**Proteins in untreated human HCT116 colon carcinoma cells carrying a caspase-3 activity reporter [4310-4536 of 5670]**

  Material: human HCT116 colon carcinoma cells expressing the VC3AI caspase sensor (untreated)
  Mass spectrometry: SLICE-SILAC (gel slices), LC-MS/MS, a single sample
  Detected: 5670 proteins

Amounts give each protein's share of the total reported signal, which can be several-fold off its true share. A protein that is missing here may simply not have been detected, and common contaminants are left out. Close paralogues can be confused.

| Gene | Name | Share (ppm) |
| --- | --- | --- |
| RABL3 | Rab-like protein 3 | 5.5 |
| OTUD7B | OTU domain-containing protein 7B | 5.5 |
| GPALPP1 | GPALPP motifs-containing protein 1 | 5.5 |
| BCR | Breakpoint cluster region protein | 5.5 |
| NXT2 | NTF2-related export protein 2 | 5.5 |
| KCMF1 | E3 ubiquitin-protein ligase KCMF1 | 5.5 |
| CALHM2 | Calcium homeostasis modulator protein 2 | 5.5 |
| GSDMA | Gasdermin-A | 5.5 |
| CBX4 | E3 SUMO-protein ligase CBX4 | 5.5 |
| HMGA2 | High mobility group protein HMGI-C | 5.5 |
| GOLPH3L | Golgi phosphoprotein 3-like | 5.5 |
| GRHL2 | Grainyhead-like protein 2 homolog | 5.5 |
| MKLN1 | Muskelin | 5.4 |
| IREB2 | Iron-responsive element-binding protein 2 | 5.4 |
| SBF2 | Myotubularin-related protein 13 | 5.4 |
| MED18 | Mediator of RNA polymerase II transcription subunit 18 | 5.4 |
| ATXN7L3B | Ataxin-7-like protein 3B | 5.4 |
| BCL9L | B-cell CLL/lymphoma 9-like protein | 5.4 |
| HDAC3 | Histone deacetylase 3 | 5.4 |
| NCAPG2 | Condensin-2 complex subunit G2 | 5.4 |
| HPS6 | BLOC-2 complex member HPS6 | 5.4 |
| SNX8 | Sorting nexin-8 | 5.4 |
| TSC2 | Tuberin | 5.4 |
| NUMBL | Numb-like protein | 5.4 |
| UAP1L1 | UDP-N-acetylhexosamine pyrophosphorylase-like protein 1 | 5.4 |
| MED28 | Mediator of RNA polymerase II transcription subunit 28 | 5.3 |
| ERMP1 | Endoplasmic reticulum metallopeptidase 1 | 5.3 |
| TIFA | TRAF-interacting protein with FHA domain-containing protein A | 5.3 |
| RP2 | Protein XRP2 | 5.3 |
| MNAT1 | CDK-activating kinase assembly factor MAT1 | 5.3 |
| HECTD3 | E3 ubiquitin-protein ligase HECTD3 | 5.3 |
| DGUOK | Deoxyguanosine kinase, mitochondrial | 5.3 |
| ZBTB8OS | Protein archease | 5.3 |
| C6orf132 | Uncharacterized protein C6orf132 | 5.3 |
| POLD3 | DNA polymerase delta subunit 3 | 5.3 |
| NFYC | Nuclear transcription factor Y subunit gamma | 5.3 |
| EIF4EBP1 | Eukaryotic translation initiation factor 4E-binding protein 1 | 5.3 |
| CCDC50 | Coiled-coil domain-containing protein 50 | 5.3 |
| AK6 | Adenylate kinase isoenzyme 6 | 5.3 |
| ARFRP1 | ADP-ribosylation factor-related protein 1 | 5.3 |
| SURF2 | Surfeit locus protein 2 | 5.3 |
| COQ3 | Ubiquinone biosynthesis O-methyltransferase, mitochondrial | 5.3 |
| REEP4 | Receptor expression-enhancing protein 4 | 5.3 |
| ANKRD50 | Ankyrin repeat domain-containing protein 50 | 5.2 |
| OPTN | Optineurin | 5.2 |
| ITSN1 | Intersectin-1 | 5.2 |
| TIMM23/TIMM23B | Mitochondrial import inner membrane translocase subunit Tim23 | 5.2 |
| OMA1 | Metalloendopeptidase OMA1, mitochondrial | 5.2 |
| RYBP | RING1 and YY1-binding protein | 5.2 |
| VPS50 | Syndetin | 5.2 |
| PEX3 | Peroxisomal biogenesis factor 3 | 5.2 |
| ABCB7 | Iron-sulfur clusters transporter ABCB7, mitochondrial | 5.2 |
| NSRP1 | Nuclear speckle splicing regulatory protein 1 | 5.2 |
| GHDC | GH3 domain-containing protein | 5.2 |
| DAGLB | Diacylglycerol lipase-beta | 5.2 |
| KIF15 | Kinesin-like protein KIF15 | 5.2 |
| ZNF277 | Zinc finger protein 277 | 5.2 |
| SOCS6 | Suppressor of cytokine signaling 6 | 5.2 |
| SIPA1 | Signal-induced proliferation-associated protein 1 | 5.2 |
| TBC1D17 | TBC1 domain family member 17 | 5.2 |
| TMEM65 | Transmembrane protein 65 | 5.2 |
| MAPRE2 | Microtubule-associated protein RP/EB family member 2 | 5.2 |
| ULK3 | Serine/threonine-protein kinase ULK3 | 5.2 |
| VEZF1 | Vascular endothelial zinc finger 1 | 5.2 |
| DUSP11 | RNA/RNP complex-1-interacting phosphatase | 5.2 |
| CSTF2T | Cleavage stimulation factor subunit 2 tau variant | 5.2 |
| ACP2 | Lysosomal acid phosphatase | 5.2 |
| EED | Polycomb protein EED | 5.1 |
| TRAPPC1 | Trafficking protein particle complex subunit 1 | 5.1 |
| ZNF830 | Zinc finger protein 830 | 5.1 |
| SUDS3 | Sin3 histone deacetylase corepressor complex component SDS3 | 5.1 |
| RTF2 | Replication termination factor 2 | 5.1 |
| KCTD14 | BTB/POZ domain-containing protein KCTD14 | 5.1 |
| RAB33B | Ras-related protein Rab-33B | 5.1 |
| RSL24D1 | Probable ribosome biogenesis protein RLP24 | 5.1 |
| TOP3B | DNA topoisomerase 3-beta-1 | 5.1 |
| ARRDC1 | Arrestin domain-containing protein 1 | 5.1 |
| ASAP1 | Arf-GAP with SH3 domain, ANK repeat and PH domain-containing protein 1 | 5.1 |
| ABI2 | Abl interactor 2 | 5.1 |
| RNF10 | E3 ubiquitin-protein ligase RNF10 | 5.1 |
| TOR4A | Torsin-4A | 5.1 |
| GALNT1 | Polypeptide N-acetylgalactosaminyltransferase 1 | 5.1 |
| ZNF24 | Zinc finger protein 24 | 5.1 |
| IAH1 | Isoamyl acetate-hydrolyzing esterase 1 homolog | 5.1 |
| MORF4L2 | Mortality factor 4-like protein 2 | 5.1 |
| INPP5K | Inositol polyphosphate 5-phosphatase K | 5.1 |
| SHC1 | SHC-transforming protein 1 | 5.1 |
| LENG8 | Leukocyte receptor cluster member 8 | 5.1 |
| INTS2 | Integrator complex subunit 2 | 5.1 |
| AMD1 | S-adenosylmethionine decarboxylase proenzyme | 5.1 |
| DPYSL5 | Dihydropyrimidinase-related protein 5 | 5.1 |
| PATL1 | Protein PAT1 homolog 1 | 5.1 |
| KATNA1 | Katanin p60 ATPase-containing subunit A1 | 5.1 |
| PIP4P1 | Type 1 phosphatidylinositol 4,5-bisphosphate 4-phosphatase | 5.1 |
| ATN1 | Atrophin-1 | 5.1 |
| PFKFB2 | 6-phosphofructo-2-kinase/fructose-2,6-bisphosphatase 2 | 5.1 |
| EFNB1 | Ephrin-B1 | 5.1 |
| H3BQF6 | Methyltransferase domain-containing protein | 5.1 |
| ACTR8 | Actin-related protein 8 | 5.1 |
| SNRNP27 | U4/U6.U5 small nuclear ribonucleoprotein 27 kDa protein | 5.1 |
| ZBTB7A | Zinc finger and BTB domain-containing protein 7A | 5 |
| RPAP2 | Putative RNA polymerase II subunit B1 CTD phosphatase RPAP2 | 5 |
| PRKAG2 | 5'-AMP-activated protein kinase subunit gamma-2 | 5 |
| NSMAF | Protein FAN | 5 |
| CWC25 | Pre-mRNA-splicing factor CWC25 homolog | 5 |
| SMG7 | Nonsense-mediated mRNA decay factor SMG7 | 5 |
| FEM1B | Protein fem-1 homolog B | 5 |
| PPP3CB | Serine/threonine-protein phosphatase 2B catalytic subunit beta isoform | 5 |
| WIPI2 | WD repeat domain phosphoinositide-interacting protein 2 | 5 |
| NEDD1 | Protein NEDD1 | 5 |
| MTMR1 | Phosphatidylinositol-3-phosphate phosphatase MTMR1 | 5 |
| SINHCAF | SIN3-HDAC complex-associated factor | 5 |
| FAM177A1 | Protein FAM177A1 | 5 |
| CDKAL1 | Threonylcarbamoyladenosine tRNA methylthiotransferase | 5 |
| ABCC4 | ATP-binding cassette sub-family C member 4 | 5 |
| SFXN2 | Sideroflexin-2 | 5 |
| COL12A1 | Collagen alpha-1(XII) chain | 4.9 |
| NOCT | Nocturnin | 4.9 |
| FPGS | Folylpolyglutamate synthase, mitochondrial | 4.9 |
| DOCK6 | Dedicator of cytokinesis protein 6 | 4.9 |
| DIPK2A | Divergent protein kinase domain 2A | 4.9 |
| CALCOCO2 | Calcium-binding and coiled-coil domain-containing protein 2 | 4.9 |
| FCHO2 | F-BAR domain only protein 2 | 4.9 |
| RARS2 | Probable arginine--tRNA ligase, mitochondrial | 4.9 |
| YEATS4 | YEATS domain-containing protein 4 | 4.9 |
| TP53RK | EKC/KEOPS complex subunit TP53RK | 4.9 |
| SMDT1 | Essential MCU regulator, mitochondrial | 4.9 |
| SOS1 | Son of sevenless homolog 1 | 4.9 |
| ITPRIP | Inositol 1,4,5-trisphosphate receptor-interacting protein | 4.8 |
| MBD2 | Methyl-CpG-binding domain protein 2 | 4.8 |
| TBCC | Tubulin-specific chaperone C | 4.8 |
| VMA12 | Vacuolar ATPase assembly protein VMA12 | 4.8 |
| LYSMD2 | LysM and putative peptidoglycan-binding domain-containing protein 2 | 4.8 |
| ABHD16A | Phosphatidylserine lipase ABHD16A | 4.8 |
| FBXO30 | F-box only protein 30 | 4.8 |
| HOOK2 | Protein Hook homolog 2 | 4.8 |
| CLYBL | Citramalyl-CoA lyase, mitochondrial | 4.8 |
| MTCL2 | Microtubule cross-linking factor 2 | 4.8 |
| RTN2 | Reticulon-2 | 4.8 |
| UXT | Protein UXT | 4.8 |
| DAPK3 | Death-associated protein kinase 3 | 4.8 |
| CCDC90B | Coiled-coil domain-containing protein 90B, mitochondrial | 4.8 |
| NAB2 | NGFI-A-binding protein 2 | 4.8 |
| GPT2 | Alanine aminotransferase 2 | 4.8 |
| PAAF1 | Proteasomal ATPase-associated factor 1 | 4.8 |
| NOMO3/NOMO2 | BOS complex subunit NOMO3 | 4.8 |
| C1orf52 | UPF0690 protein C1orf52 | 4.8 |
| RSRC1 | Serine/Arginine-related protein 53 | 4.8 |
| NKTR | NK-tumor recognition protein | 4.7 |
| PIP4K2B | Phosphatidylinositol 5-phosphate 4-kinase type-2 beta | 4.7 |
| ELP5 | Elongator complex protein 5 | 4.7 |
| MED4 | Mediator of RNA polymerase II transcription subunit 4 | 4.7 |
| HDAC6 | Protein deacetylase HDAC6 | 4.7 |
| PHACTR4 | Phosphatase and actin regulator 4 | 4.7 |
| MICU1 | Calcium uptake protein 1, mitochondrial | 4.7 |
| GOLM2 | Protein GOLM2 | 4.7 |
| FSAF1 | 40S small subunit processome assembly factor 1 | 4.7 |
| ZC3H7A | Zinc finger CCCH domain-containing protein 7A | 4.7 |
| ZCCHC9 | Zinc finger CCHC domain-containing protein 9 | 4.7 |
| YIPF1 | Protein YIPF1 | 4.7 |
| TASOR | Protein TASOR | 4.7 |
| KIF22 | Kinesin-like protein KIF22 | 4.7 |
| SPINT1 | Kunitz-type protease inhibitor 1 | 4.7 |
| NRF1 | Nuclear respiratory factor 1 | 4.7 |
| MLF2 | Myeloid leukemia factor 2 | 4.7 |
| COX11 | Cytochrome c oxidase assembly protein COX11, mitochondrial | 4.7 |
| NCBP2AS2 | Protein NCBP2AS2 | 4.7 |
| TBC1D10A | TBC1 domain family member 10A | 4.7 |
| STXBP5 | Syntaxin-binding protein 5 | 4.6 |
| PGM2L1 | Glucose 1,6-bisphosphate synthase | 4.6 |
| COMMD1 | COMM domain-containing protein 1 | 4.6 |
| SGTB | Small glutamine-rich tetratricopeptide repeat-containing protein beta | 4.6 |
| CHPF2 | Chondroitin sulfate glucuronyltransferase | 4.6 |
| MZT2B/MZT2A | Mitotic-spindle organizing protein 2B | 4.6 |
| STX17 | Syntaxin-17 | 4.6 |
| POLR3D | DNA-directed RNA polymerase III subunit RPC4 | 4.6 |
| METTL2B/METTL2A | tRNA N(3)-cytidine methyltransferase METTL2B | 4.6 |
| BSDC1 | BSD domain-containing protein 1 | 4.6 |
| D2HGDH | D-2-hydroxyglutarate dehydrogenase, mitochondrial | 4.6 |
| VPS39 | Vam6/Vps39-like protein | 4.6 |
| TAPBP | Tapasin | 4.6 |
| PPHLN1 | Periphilin-1 | 4.6 |
| RNF31 | E3 ubiquitin-protein ligase RNF31 | 4.6 |
| C19orf25 | UPF0449 protein C19orf25 | 4.6 |
| AHCYL2 | Adenosylhomocysteinase 3 | 4.6 |
| RBKS | Ribokinase | 4.6 |
| PROSER2 | Proline and serine-rich protein 2 | 4.6 |
| WASF1 | Actin-binding protein WASF1 | 4.5 |
| FSD1 | Fibronectin type III and SPRY domain-containing protein 1 | 4.5 |
| TAF5L | TAF5-like RNA polymerase II p300/CBP-associated factor-associated factor 65 kDa subunit 5L | 4.5 |
| NAT14 | Probable N-acetyltransferase 14 | 4.5 |
| PFKFB4 | 6-phosphofructo-2-kinase/fructose-2,6-bisphosphatase 4 | 4.5 |
| NSD2 | Histone-lysine N-methyltransferase NSD2 | 4.5 |
| TBP/TBPL2 | TATA-box-binding protein | 4.5 |
| NUDT16 | U8 snoRNA-decapping enzyme | 4.5 |
| NOTCH2 | Neurogenic locus notch homolog protein 2 | 4.5 |
| DNAJC17 | DnaJ homolog subfamily C member 17 | 4.5 |
| LYRM2 | LYR motif-containing protein 2 | 4.5 |
| PI4KB | Phosphatidylinositol 4-kinase beta | 4.5 |
| SARG | Specifically androgen-regulated gene protein | 4.5 |
| PIK3CB | Phosphatidylinositol 4,5-bisphosphate 3-kinase catalytic subunit beta isoform | 4.5 |
| ANKRD54 | Ankyrin repeat domain-containing protein 54 | 4.5 |
| ARG1 | Arginase-1 | 4.5 |
| UBAC2 | Ubiquitin-associated domain-containing protein 2 | 4.5 |
| PLK1 | Serine/threonine-protein kinase PLK1 | 4.5 |
| CAMSAP2 | Calmodulin-regulated spectrin-associated protein 2 | 4.4 |
| CPVL | Probable serine carboxypeptidase CPVL | 4.4 |
| HLA-F | HLA class I histocompatibility antigen, alpha chain F | 4.4 |
| PEX16 | Peroxisomal membrane protein PEX16 | 4.4 |
| KIAA1143 | Uncharacterized protein KIAA1143 | 4.4 |
| NUF2 | Kinetochore protein Nuf2 | 4.4 |
| VPS72 | Vacuolar protein sorting-associated protein 72 homolog | 4.4 |
| GYG1 | Glycogenin-1 | 4.4 |
| SPAST | Spastin | 4.4 |
| KDM4B | Lysine-specific demethylase 4B | 4.4 |
| PARP9 | Protein mono-ADP-ribosyltransferase PARP9 | 4.4 |
| APOL2 | Apolipoprotein L2 | 4.4 |
| MEAK7 | MTOR-associated protein MEAK7 | 4.4 |
| DHRS3 | Short-chain dehydrogenase/reductase 3 | 4.4 |
| GDAP2 | Ganglioside-induced differentiation-associated protein 2 | 4.3 |
| RBMX2 | RNA-binding motif protein, X-linked 2 | 4.3 |
| RASGRF2 | Ras-specific guanine nucleotide-releasing factor 2 | 4.3 |
| HECTD4 | Probable E3 ubiquitin-protein ligase HECTD4 | 4.3 |
| EFR3A | Protein EFR3 homolog A | 4.3 |
| DCAKD | Dephospho-CoA kinase domain-containing protein | 4.3 |
| ABCB8 | Mitochondrial potassium channel ATP-binding subunit | 4.3 |
| CLPTM1L | Lipid scramblase CLPTM1L | 4.3 |